## gmhA (Phosphoheptose isomerase), Pseudomonas putida

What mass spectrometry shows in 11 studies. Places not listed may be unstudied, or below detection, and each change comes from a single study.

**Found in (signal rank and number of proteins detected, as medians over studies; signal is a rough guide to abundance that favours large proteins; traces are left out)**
cultured cells; no. 1300 of 2000 (11 studies, middle half 1200 to 1500)

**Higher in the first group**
engineered Pseudomonas putida KT2440 strain grown in M9 minimal medium; p-coumarate added to D-alanine and L-malate vs D-alanine and L-malate alone: 1.5-fold (n=3)

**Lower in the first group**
Pseudomonas putida KT2440 engineered strain 2595; 24 h vs 8 h in deepwell plates: 2.1-fold (n=3)